E7ENX8 ABC-type antigen peptide transporter, Homo sapiens

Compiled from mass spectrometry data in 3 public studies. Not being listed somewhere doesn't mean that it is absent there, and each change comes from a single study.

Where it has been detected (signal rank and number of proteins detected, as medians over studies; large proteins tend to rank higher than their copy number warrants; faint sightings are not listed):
- tonsil	#1400 of 5000 (1 study)
- K029A cells	#3100 of 6300 (1 study)
- breast	#3700 of 7300 (1 study)

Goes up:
- triple-negative breast tumor vs matched adjacent non-tumor tissue — surgically resected breast tissue from patients with triple-negative breast cancer — 1.7× (n=9)